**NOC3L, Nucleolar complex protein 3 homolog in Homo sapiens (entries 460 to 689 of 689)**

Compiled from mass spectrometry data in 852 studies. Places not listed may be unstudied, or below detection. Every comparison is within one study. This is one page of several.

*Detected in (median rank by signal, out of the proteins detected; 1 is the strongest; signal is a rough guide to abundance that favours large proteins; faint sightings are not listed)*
- EGI-1 cells | no. 3200 of 5800 (1 study)
- memory T cells | no. 3200 of 5500 (1 study)
- HK-2 cells (Homo sapiens with Severe acute respiratory syndrome coronavirus 2) | no. 2900 of 4300 (1 study)
- prostate cancer organoids | no. 3700 of 7100 (1 study)
- iPSC-derived macrophages | no. 4200 of 9100 (1 study)
- bone marrow mesenchymal stromal cells | no. 3400 of 5800 (1 study)
- IGROV1 cells | no. 3200 of 5200 (1 study)
- pancreatic neuroendocrine neoplasm | no. 3700 of 7000 (1 study)
- NIH:OVCAR-3 cells | no. 3100 of 4900 (1 study)
- adrenal gland | no. 3700 of 6900 (2 studies, 3500 to 4000)
- synovial fibroblasts | no. 3500 of 6000 (1 study)
- CD34+ bone marrow cells | no. 2900 of 4100 (1 study)
- induced neurons | no. 3900 of 7600 (3 studies, 1900 to 4900)
- breast | no. 3600 of 6600 (2 studies, 2800 to 4500)
- brain microvascular endothelial cells | no. 3600 of 6500 (2 studies, 3500 to 3800)
- NT2-D1 cells | no. 3100 of 4800 (1 study)
- Capan-2 cells | no. 3200 of 4900 (1 study)
- skin | no. 3100 of 4700 (1 study)
- kidney tubulointerstitium | no. 3800 of 6800 (1 study)
- intestinal epithelial cell monolayers | no. 3400 of 5500 (1 study)
- double-positive cells | no. 3500 of 5800 (1 study)
- aortic smooth muscle cells | no. 3400 of 5300 (1 study)
- CD4+CCR6+ T cells | no. 3300 of 5000 (1 study)
- dermal lymphatic endothelial cells | no. 3200 of 4600 (1 study)
- Ewing sarcoma cells | no. 4100 of 7300 (1 study)
- differentiated neural progenitor cells | no. 3800 of 5900 (1 study)
- neurons | no. 3700 of 5800 (1 study)
- brain | no. 3900 of 6300 (1 study)
- soleus muscle | no. 3900 of 5800 (1 study)
- lung | no. 5200 of 9800 (2 studies, 4300 to 6000)
- medulloblastoma | no. 4700 of 8200 (1 study)
- esophagus | no. 4000 of 6000 (1 study)
- medulloblastoma tumor | no. 4800 of 8300 (1 study)
- microglia | no. 4500 of 7200 (1 study)
- cardiac organoids | no. 4400 of 6600 (1 study)

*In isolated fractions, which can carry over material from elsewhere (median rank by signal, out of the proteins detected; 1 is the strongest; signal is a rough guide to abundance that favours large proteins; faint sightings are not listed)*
- Huh7 cells, nucleus | no. 120 of 4200 (1 study)
- RPE1 cells, chromatin | no. 150 of 4600 (1 study)
- H1299 cells, nuclear inclusions | no. 150 of 3300 (1 study)
- HCT116 cells, nucleoli | no. 89 of 970 (1 study)
- fibroblasts, nucleus | no. 370 of 6600 (1 study)
- fibroblasts, nucleus (Homo sapiens with Murine respirovirus) | no. 370 of 6600 (1 study)
- HEK293 cells, nucleoplasm | no. 290 of 3400 (1 study)
- U2OS cells, chromatin | no. 300 of 3600 (2 studies, 230 to 380)
- HEK293 cells, Sarkosyl-soluble fraction | no. 300 of 3300 (1 study)
- HEK293T cells, microsomes | no. 410 of 6400 (1 study)
- ARH-77 cells, cell surface | no. 330 of 2500 (1 study)
- foreskin fibroblasts, nucleus | no. 530 of 4500 (1 study)
- RS4;11 cells, cell surface | no. 420 of 2600 (1 study)
- KBM-7 cells, chromatin | no. 470 of 3200 (1 study)
- pancreatic cancer cell lines, nucleus | no. 470 of 2800 (1 study)
- HEK293T cells, REEP5-positive ER membrane vesicles | no. 560 of 3700 (1 study)
- HCT116 cells, nucleus | no. 520 of 3100 (4 studies, 160 to 780)
- AMO-1 cells, cell surface | no. 530 of 3000 (2 studies, 470 to 590)
- iPSC-derived cardiac fibroblast matrix, decellularized extracellular matrix | no. 770 of 5700 (1 study)
- REH cells, cell surface | no. 490 of 2300 (1 study)
- metastatic melanoma tissue, extracellular vesicles | no. 880 of 6000 (1 study)
- naive pluripotent stem cells, chromatin | no. 860 of 5600 (1 study)
- SU-DHL-5 cells, chromatin | no. 690 of 3400 (1 study)
- HAP1 cells, nucleus | no. 550 of 2100 (1 study)
- HEK293 cells, chromatin | no. 840 of 4500 (1 study)
- MIA PaCa-2 cells, membranes | no. 600 of 2300 (1 study)
- EBV B lymphoblastoid cells, cell surface | no. 660 of 2700 (1 study)
- HEK293 cells, polysome fractions 11-20 | no. 660 of 2300 (1 study)
- RPMI 8226 cells, cell surface | no. 820 of 3400 (1 study)
- MDA-MB-231 cells, nucleus | no. 970 of 4600 (1 study)
- HEK293F cells, nucleus | no. 1000 of 5100 (1 study)
- L363 cells, cell surface | no. 830 of 3000 (1 study)
- MM.1S cells, cell surface | no. 850 of 2900 (1 study)
- engineered vascular tissue, ECM-enriched extract (guanidine) | no. 1700 of 7800 (1 study)
- SK-N-AS cells, plasma membrane | no. 1300 of 4400 (1 study)
- glioblastoma cells, mitochondria-associated membranes | no. 1900 of 7500 (1 study)
- IMR-90 cells, insoluble fraction | no. 1900 of 7300 (1 study)

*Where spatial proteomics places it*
- nucleus | U2OS cells, NCI-H1568 cells, NCI-H1975 cells, NCI-H2009 cells, NCI-H727 cells, Flp-In 293 cells, liver, SGBS adipocytes, SGBS preadipocytes, iNeurons, HCT116 cells, CFBE41o- cells

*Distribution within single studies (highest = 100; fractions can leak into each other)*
- biliary tract cancer cell lines 100, pleura cancer cell lines 93, upper aerodigestive tract cancer cell lines 69, ovary cancer cell lines 68, down to breast cancer cell lines 41
- BT-549 cells 100, HCC1569 cells 68, HCC1954 cells 64, HCC1187 cells 63, down to HCC70 cells 44
- CAL-51 cells 100, T47D cells 94, HCC1143 cells 73, MDA-MB-157 cells 65, down to HCC1419 cells 43
- liver sinusoidal endothelial cells 100, hepatic stellate cells 92, hepatocytes 45, Kupffer cells 16
- RKO cells 100, induced pluripotent stem cells 61, HT-29 cells 47
- Caki-1 cells 100, ACHN cells 29, Caki-2 cells 14, ECRF24 cells 4
- RS4;11 cells cell surface 100, REH cells cell surface 92, EBV B lymphoblastoid cells cell surface 63, BEL-1 cells cell surface 49, down to TOM-1 cells cell surface 21
- Kasumi-1 cells 100, HL-60 cells 79, UT-7 cells 78, PLB-985 cells 77, down to MM1 cells 23
- A375 cells 100, G-361 cells 48, RPMI-7951 cells 44, SK-MEL-3 cells 34, down to SH-4 cells 28
- KYSE-270 cells 100, SU.86.86 cells 57, COR-L24 cells 27, TT cells 24
- HEK293T cells 100, SK-N-AS cells 91, Jurkat cells 52, CAL-33 cells 46
- skull 100, vertebra 83, pelvis 39
- HCT116 cells 100, HEK293T cells 80, U2OS cells 57, RPE1 cells 54
- HLE cells 100, HLF cells 96, HuH-1 cells 87, PLC/PRF/5 cells 75, down to SNU-387 cells 25
- SK-MEL-147 cells 100, SK-MEL-2 cells 98, A431 cells 85, Jurkat cells 75, down to MCF7 cells 40
- SW1990 cells 100, PANC-1 cells 73, Panc 10.05 cells 48, HPAC cells 48, down to MIA PaCa-2 cells 31
- RKO cells 100, U2OS cells 46, A549 cells 43, K562 cells 40, down to GAMG cells 8
- HLE cells 100, HLF cells 95, HuH-1 cells 88, PLC/PRF/5 cells 75, down to SNU-387 cells 25
- fractions of neural stem cells: nucleus 100, whole 35, cytosol 21
- fractions of HEK293T cells: microsomes 100, REEP5-positive ER membrane vesicles 70, whole 29

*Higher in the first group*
- human A375 melanoma cells | CR-1-31-B (10 nM, 36 h) vs DMSO | 1.6× (n=4)
- BRAF-inhibitor-resistant human A375R melanoma cells selected with PLX4032 | CR-1-31-B (10 nM, 36 h) vs DMSO | 1.9× (n=4)
- primary B cells isolated from human peripheral blood and cultured | EBV infection (4 days) vs uninfected | 1.4× (n=3)
- human Caco-2 cells | TNFa-mix vs untreated | 1.6× (n=6)
- colon tissue from colorectal cancer patients | colorectal cancer tumor vs adjacent normal tissue | 3× (n=45)
- human HMC3 microglial cells | narciclasine (24 h) vs DMSO | 1.8× (n=3)
- human Huh7 hepatoma cells | MERS-CoV infection (24 h) vs mock | 1.3× (n=3)
- day-12 induced neurons derived from human H9 embryonic stem cells | Torin vs untreated, in quintuple ER-phagy receptor knockout | 1.3× (n=3)
- human Ff-I01 iPSCs differentiated into hepatocyte-like cells in 2D culture | day 7 of differentiation vs day 0 iPSCs | 1.7× (n=3)
- human Ff-I01 iPSCs differentiated into hepatocyte-like cells in 2D culture | day 9 of differentiation vs day 0 iPSCs | 1.8× (n=3)
- human Ff-I01 iPSCs differentiated into hepatocyte-like cells in 2D culture | day 11 of differentiation vs day 0 iPSCs | 1.7× (n=3)
- human Ff-I01 iPSCs differentiated into hepatocyte-like cells in 2D culture | day 13 of differentiation vs day 0 iPSCs | 1.6× (n=3)
- human Ff-I01 iPSCs differentiated into hepatocyte-like cells in 2D culture | day 17 of differentiation vs day 0 iPSCs | 1.8× (n=2)
- human K029A melanoma cells | chronic BRAF-inhibitor resistant vs parental, both DMSO-treated | 1.6× (n=3)
- human K562 chronic myeloid leukemia cells and their imatinib-resistant derivative ImR | imatinib-resistant ImR vs parental K562, both drug-free | 1.3× (n=4)
- liver tissue from patients with hepatocellular carcinoma | hepatocellular carcinoma tumor vs adjacent non-tumor tissue | 1.7× (n=124)
- human PANC-1 pancreatic cancer cells | PRLX-93936 (500 nM, 10 h) vs DMSO | 1.6× (n=3)
- human induced pluripotent stem cell-derived retinal pigment epithelium monolayers | 48 h after enzymatic dissociation vs undissociated monolayer | 1.4× (n=3)
- human SH-SY5Y neuroblastoma cells | differentiation for 10 days vs undifferentiated, wild type | 1.6× (n=3)
- human SW620 colorectal adenocarcinoma cells vs human SW480 colorectal adenocarcinoma cells | SW620 vs SW480 cells | 1.5× (n=3)
- in vitro stimulated primary human T cells | chronic vs acute stimulation at day 6 | 18× (n=3)

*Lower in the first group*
- human 22Rv1 prostate cancer cells vs human RWPE-1 benign prostate epithelial cells | 22Rv1 prostate cancer cells vs benign RWPE-1 cells, both in MEM | 1.6× (n=3)
- human A1847 ovarian cancer cells | thalidomide-degrader-resistant vs parental | 1.7× (n=4)
- extracellular vesicles isolated from the interstitium of human colon tissue | colon tumour vs non-tumour mucosa | 9.9× (n=10)
- human neural stem cells differentiated in culture for 14 days vs human neural stem cells in culture | 14 days of differentiation (PBS) vs undifferentiated | 1.7× (n=3)
- urea-soluble insoluble fraction of human HEK293 cells transfected with huntingtin exon 1 constructs | Httex1 72Q vs Httex1 16Q | 1.7× (n=3)
- human HEK-293 cells with a doxycycline-inducible GFP-TDP-43 wild type transgene | doxycycline induction of GFP-TDP-43 wild type vs uninduced | 1.8× (n=4)
- human HEK293T cells | chronic heat stress 39 °C for 4 days vs 37 °C, wild type | 1.8× (n=3)
- human HEK293T cells | chronic heat stress 39 °C for 4 days vs 37 °C, Hsp90α knockout | 2.4× (n=3)
- human HEK293T cells | chronic heat stress 39 °C for 4 days vs 37 °C, Hsp90β knockout | 2.3× (n=3)
- human HEK293T cells | cysteine-free medium vs complete medium (24 h) | 1.7× (n=4)
- human HFFF-TERT telomerase-immortalised foreskin fibroblasts | MVA infection (18 h) vs mock-infected | 1.4× (n=2)
- human HL-60 clone 15 cells | sodium butyrate (0.5 mM, 5 days) vs undifferentiated | 1.5× (n=4)
- human HL-60 clone 15 cells | sodium butyrate plus IL-5 (5 days) vs undifferentiated | 1.7× (n=4)
- human HT-1080 fibrosarcoma cells | miR-940 overexpression vs control pre-miR transfection | 1.5× (n=4)
- human hiPSC-derived Ngn2-induced neurons vs human hiPSCs | Ngn2-induced neurons (18 days) vs hiPSCs | 2.7× (n=2)
- H9 human embryonic stem cells differentiating into induced neurons by NGN2 induction | day 1 vs day 0 of neuronal differentiation | 1.5× (n=2)
- H9 human embryonic stem cells differentiating into induced neurons by NGN2 induction | day 2 vs day 0 of neuronal differentiation | 1.8× (n=2)
- H9 human embryonic stem cells differentiating into induced neurons by NGN2 induction | day 4 vs day 0 of neuronal differentiation | 1.6× (n=2)
- H9 human embryonic stem cells differentiating into induced neurons by NGN2 induction | day 6 vs day 0 of neuronal differentiation | 1.9× (n=2); this study has 3 more such comparisons
- human iPSC-derived cells carrying doxycycline-inducible NGN2, cultured feeder-free | day 7 of neuronal induction vs undifferentiated iPSCs | 1.5× (n=3)
- human iPSC-derived cells carrying doxycycline-inducible NGN2, cultured feeder-free | day 14 of neuronal induction vs undifferentiated iPSCs | 1.5× (n=3)
- human iPSC-derived cardiomyocytes | day 60 vs day 5 of maturation, wild type | 7.8× (n=3)
- human iPSC-derived cardiomyocytes | day 60 vs day 5 of maturation, cTnC D65A mutant | 2.7× (n=3)
- human induced pluripotent stem cells differentiated into keratinocytes in culture | day 17 of differentiation vs day 0 | 2.3× (n=5)
- human KOLF2.1J iPSCs differentiated into neurons in culture | day 10 of neuronal differentiation vs undifferentiated iPSCs | 2.5× (n=5)
- human KOLF2.1J iPSCs differentiated into neurons in culture | day 14 of neuronal differentiation vs undifferentiated iPSCs | 3.6× (n=5)
- human KOLF2.1J iPSCs differentiated into neurons in culture | day 21 of neuronal differentiation vs undifferentiated iPSCs | 3.7× (n=5)
- human KOLF2.1J iPSCs differentiated into neurons in culture | day 28 of neuronal differentiation vs undifferentiated iPSCs | 6.9× (n=5)
- human jejunal enteroids derived from adult stem cells | apical-out suspension culture vs Matrigel culture, both in differentiation medium for 6 days | 3.2× (n=4)
- human LNCaP prostate cancer cells vs human RWPE-1 benign prostate epithelial cells | LNCaP prostate cancer cells vs benign RWPE-1 cells, both in MEM | 1.7× (n=3)
- human LUHMES cells differentiated towards neurons in culture | day 15 of differentiation vs day 0, wild type | 3.6× (n=3)
- human MCF10A cells | TGF-β1 (10 days) vs untreated | 1.4× (n=2)
- human MDA-MB-231 breast cancer cells | palbociclib (7 days) vs DMSO, in serum-containing medium | 1.5× (n=2)
- human MDA-MB-231 breast cancer cells | palbociclib (7 days) vs DMSO, serum-free medium for the last 24 h | 1.3× (n=3)
- human MDA-MB-231 triple-negative breast cancer cells | radioresistant vs parental (radiosensitive) | 7.2× (n=3)
- human MO3.13 oligodendroglial cell line | PMA (96 h) vs untreated | 1.6× (n=3)
- primary human myotubes differentiated in culture from skeletal muscle myoblasts in serum-free medium | IGF1 supplementation vs none, day 5 of differentiation | 1.5× (n=4)
- primary human myotubes differentiated in culture from skeletal muscle myoblasts in serum-free medium | IGF1 supplementation vs none, day 7 of differentiation | 1.6× (n=4)
- primary human myotubes differentiated in culture from skeletal muscle myoblasts in serum-free medium | IGF1 supplementation vs none, day 8 of differentiation | 2.2× (n=4)
- primary human myotubes differentiated in culture from skeletal muscle myoblasts in serum-free medium | IGF1 supplementation vs none, day 9 of differentiation | 1.7× (n=4)
- primary human myotubes differentiated in culture from skeletal muscle myoblasts in serum-free medium | day 10 vs day 1 of differentiation, with IGF1 | 2.1× (n=4)
- human OV231 ovarian cancer cells | wheldone (1 µM, 24 h) vs DMSO | 2.1× (n=3)
- human OV81.2 ovarian cancer cells | wheldone (1 µM, 24 h) vs DMSO | 1.8× (n=3)
- human PaTu-8902 pancreatic cancer cells | 5 uM brequinar (7 days) vs DMSO | 1.3× (n=3)
- human PC3 prostate cancer cells vs human RWPE-1 benign prostate epithelial cells | PC3 prostate cancer cells vs benign RWPE-1 cells, both in MEM | 1.9× (n=3)
- primary human hepatocytes in culture | diclofenac (6 h) vs untreated | 1.5× (n=3)
- human ReNcell neural stem cells differentiated into neurons | day 8 vs day 0 of neuronal induction, 2D culture | 1.4× (n=2)
- human ReNcell neural stem cells differentiated into neurons | day 18 vs day 0 of neuronal induction, 2D culture | 1.4× (n=2)
- human ReNcell neural stem cells differentiated into neurons | day 3 vs day 0 of neuronal induction, 3D culture | 1.5× (n=2)
- human ReNcell neural stem cells differentiated into neurons | day 8 vs day 0 of neuronal induction, 3D culture | 1.4× (n=2)
- DNA-cross-linked proteins purified (PxP) from human RPE1 cells | 6 h recovery vs no recovery after 1.75 mM formaldehyde, wild type | 4.2× (n=3)
- DNA-cross-linked proteins purified (PxP) from human RPE1 cells | 6 h recovery vs no recovery after 1.75 mM formaldehyde, CSB knockout | 5× (n=3)
- human SH-SY5Y neuroblastoma cells | retinoic acid (7 days) vs vehicle | 1.8× (n=3)
- human SH-SY5Y neuroblastoma cells | differentiated vs undifferentiated, wild type | 2× (n=3)
- human SH-SY5Y neuroblastoma cells | retinoic acid in 3% FBS for 6 days vs undifferentiated | 1.9× (n=3)
- human SH-SY5Y neuroblastoma cells | retinoic acid then retinoic acid plus TPA in 3% FBS for 6 days vs undifferentiated | 1.7× (n=3)
- human WPMY-1 prostate stromal cells | miR-141 overexpression vs scrambled control | 1.6× (n=3)

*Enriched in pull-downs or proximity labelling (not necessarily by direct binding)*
- anti-HA pull-downs from human A375 melanoma cells | HA-EDEM2 pull-down vs empty vector pull-down | 5.4× (n=3)
- streptavidin pull-downs of biotinylated proteins from human A549 cells expressing BRD9-TurboID vs streptavidin pull-downs of biotinylated proteins from human A549 cells expressing mCherry-TurboID | BRD9-TurboID vs mCherry-TurboID control | 8.7× (n=3)
- streptavidin pull-downs from human cells expressing miniTurbo-OPTN-GFP | biotin labeling vs no biotin, both after bafilomycin A1 pretreatment | 4.2× (n=4)
- streptavidin pull-downs of biotinylated proteins from fixed human cultured cells | 45S rRNA FISH+ labeling vs control | 18× (n=3)
- streptavidin BioID pull-downs from human HEK293 T-REx Flp-In cells | BirA*-ALKBH5 pull-down vs BirA* alone | 2.1× (n=3)
- tagged-bait pull-downs from human Flp-In T-REx 293 cells | ADAR1 p110 wild-type bait vs GFP control bait, interferon treated | 33× (n=3)
- UV-crosslinked human HCT116 cells, RNA-crosslinked proteins released by targeted RNase H digestion | RNase H digestion of 28S rRNA vs no RNase H | 2.6× (n=5)
- UV-crosslinked human HCT116 cells, RNA-crosslinked proteins released by targeted RNase H digestion | RNase H digestion of full-length 45S rRNA vs no RNase H | 2.7× (n=4)
- anti-DDX5 immunoprecipitates from human HCT116 cells | DDX5 IP vs IgG IP, mock-infected | quantified only in Mock DDX5 (n=2)
- anti-DDX5 immunoprecipitates from human HCT116 cells | DDX5 IP vs IgG IP, SINV-infected | 6.7× (n=3)
- anti-IGF2BP3 or control IgG immunoprecipitates from human HCT116 cells | anti-IGF2BP3 pull-down vs control IgG, DMSO vehicle | quantified only in IGF2BP3 DMSO (n=3)
- anti-IGF2BP3 or control IgG immunoprecipitates from human HCT116 cells | anti-IGF2BP3 pull-down vs control IgG, tunicamycin | quantified only in IGF2BP3 tunicamycin (n=3)
- anti-IGF2BP3 or control IgG immunoprecipitates from human HCT116 cells | anti-IGF2BP3 pull-down with RNase wash vs control IgG, DMSO vehicle | quantified only in IGF2BP3 DMSO RNase (n=3)
- anti-GFP pull-downs from human HCT116 cells | UTP4-GFP pull-down vs control | 5.2× (n=3)
- anti-GFP pull-downs from human HCT116 cells | TSR1-GFP pull-down vs untagged control | 3.6× (n=3)
- anti-GFP pull-downs from human HEK293 cells expressing ZCCHC4-GFP vs anti-GFP pull-downs from human HEK293 cells expressing GFP | ZCCHC4-GFP pull-down vs GFP alone | 6.1× (n=6)
- StrepTactin pull-downs from human HEK293 Flp-In T-REx cells | wild-type FUBI-eS30-StHA pull-down vs HASt-GFP pull-down | quantified only in FUBI-eS30 WT (n=3)
- StrepTactin pull-downs from human HEK293 Flp-In T-REx cells | G73,74A FUBI-eS30-StHA pull-down vs HASt-GFP pull-down | quantified only in G73,74A mutant (n=3)
- proximity-labelled proteins in human Flp-In T-REx 293 UPF3B knockout cells | TurboID-UPF3B wild type vs TurboID control | quantified only in UPF3B wild type (n=3)
- streptavidin pull-downs of biotinylated proteins from human HEK293 Flp-In T-REx cells expressing FLAG-TurboID constructs | full-length RNPS1-TurboID vs NLS-TurboID control | 3.8× (n=4)
- streptavidin pull-downs of biotinylated proteins from human HEK293 Flp-In T-REx cells expressing Myc-UltraID constructs | full-length RNPS1-UltraID vs NLS-UltraID control | quantified only in RNPS1 full-length (n=4)
- anti-FLAG pull-downs from human HEK293 cells stably expressing FLAG-HA-tagged proteins | KAT6A wild-type pull-down vs GFP alone | quantified only in KAT6A wild-type (n=2)
- anti-FLAG pull-downs from human HEK293 cells stably expressing FLAG-HA-tagged proteins | KAT6A WH1 KQ-AA mutant pull-down vs GFP alone | quantified only in KAT6A WH1 mutant (n=3)
- streptavidin pull-downs of biotinylated proteins from human HEK293 Flp-In T-REx cells | BioID2-RPA1 pull-down vs parental cells without bait, untreated | quantified only in RPA1 untreated (n=3)
- anti-Flag pull-downs from human HEK293 cells stably expressing Flag vector or Flag-GNL3 | Flag-GNL3 pull-down vs Flag vector control pull-down | quantified only in Flag-GNL3 (n=3)
- anti-GFP co-IPs from human HEK293T cells expressing eGFP-tagged proteins | wild-type eGFP-FUS co-IP vs FLAG-eGFP control co-IP | 18× (n=3)
- anti-GFP co-IPs from human HEK293T cells expressing eGFP-tagged proteins | P525L eGFP-FUS co-IP vs FLAG-eGFP control co-IP | 14× (n=3)
- anti-FLAG pull-downs from human HEK293T cells | 3xFLAG-RRP1B pull-down vs empty FLAG vector, with non-targeting siRNA | quantified only in RRP1B siCTRL (n=3)
- Strep pull-downs from human HEK293T cells | Strep-Nsp8 (with Nsp7) pull-down vs mock-transfected control pull-down | quantified only in Strep-Nsp8 with Nsp7 (n=3)
- anti-FLAG pull-downs from human HEK293T cells transfected with N-terminal Strep-Flag-tagged constructs | CEP70 CC1-2 fragment pull-down vs RAF1 control pull-down | quantified only in CEP70 CC1-2 (n=6)
- anti-FLAG pull-downs from human HEK293T cells | FLAG-SpCas9 wild type pull-down vs FLAG empty vector | 10× (n=3)
- anti-FLAG pull-downs from human HEK293T cells | FLAG-SpCas9 EAAE mutant pull-down vs FLAG empty vector | 5.4× (n=2)
- anti-dsRNA antibody pull-downs from human HEK293T cell lysate | K1 anti-dsRNA antibody pull-down vs control | 5.2× (n=4)
- anti-dsRNA antibody pull-downs from RNase T1-treated human HEK293T cell lysate | K1 anti-dsRNA antibody pull-down vs control, after RNase T1 treatment | quantified only in K1 antibody (n=4)
- RNA-binding protein pull-downs from human Jurkat T cells co-incubated with EVs from RBE cells | EV RNA-tagged pull-down vs control, 3 h co-incubation | quantified only in EV RNA 3 h (n=3)
- RNA-binding protein pull-downs from human Jurkat T cells co-incubated with EVs from RBE cells | EV RNA-tagged pull-down vs control, 5 h co-incubation | quantified only in EV RNA 5 h (n=3)
- His6-tagged bait pull-downs on m-IMAC columns from human MCF-7 cell lysate | His6-Max pull-down vs His6-GFP control pull-down | 4.6× (n=3, technical repeats)
- human Group 3 medulloblastoma cells | NDP52 IP vs control IP, both irradiated | 3.1× (n=3)
- streptavidin pull-downs from human RCC4 clear cell renal carcinoma cells expressing TurboID fusions | HILPDA-TurboID pull-down vs NES-TurboID pull-down | 3× (n=2)

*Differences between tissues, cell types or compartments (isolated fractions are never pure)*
- Homo sapiens CD4+ T cells | nucleus vs cytosol, resting cells | 13× higher (n=3)
- Homo sapiens cultured cells | nucleus vs cytoplasm in mock-infected cells | 29× higher (n=4)
- laser-microdissected epithelial cells from human fallopian tube lesions and high-grade serous carcinoma | FOXJ1-positive vs FOXJ1-negative epithelium | 1.7× lower (n=25)
- Homo sapiens | fibroblasts vs iPSCs | 1.4× lower (n=3)
- Homo sapiens | foreskin fibroblasts vs HS980 embryonic stem cells | 1.4× lower (n=3)
- Homo sapiens HEK293F cells | nuclear fraction vs cytoplasmic fraction | 13× higher (n=4)
- human HEK293T cells expressing cleavable epitope-tagged REEP5 | microsomes vs cell lysate | 3.3× higher (n=3)
- human HEK293T cells expressing cleavable epitope-tagged SEC61b | microsomes vs cell lysate | 2.8× higher (n=3)
- Homo sapiens | HUVECs vs iPSCs | 3.1× lower (n=3)
- Homo sapiens | liver sinusoidal endothelial cells vs hepatocytes | 2.2× higher (n=3)
- human neural stem cells | nucleus vs whole cell input | 2.5× higher (n=4)
- human neural stem cells | nucleus vs cytosol | 4.7× higher (n=4)
- Homo sapiens | hSYN1::dTomato+ neurons vs SOX2::EGFP+ progenitors at day 40 | 2× lower (n=3)
- Homo sapiens | hSYN1::dTomato+ neurons vs SOX2::EGFP+ progenitors at day 60 | 1.5× lower (n=3)
- Homo sapiens | hSYN1::dTomato+ neurons vs SOX2::EGFP+ progenitors at day 90 | 1.4× lower (n=3)
- Homo sapiens | RKO cells vs iPSCs | 1.7× higher (n=3)
- Homo sapiens | skull vs pelvis | 2.3× higher (n=15)

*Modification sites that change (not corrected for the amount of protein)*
- K123 acetylation (Q8WTT2): human HAP1 cells | MS-275 (3 µM, 24 h) vs untreated | 1.4× higher (n=3)
- S115 phosphorylation (Q8WTT2): human OVCAR5 ovarian cancer cells | cisplatin for 24 h vs untreated, V5-CT45 cells | quantified only in CT45 untreated (n=4)
- S787 phosphorylation (Q8WTT2): human retinal pigment epithelial cells | okadaic acid vs untreated | 1.3× lower (n=3)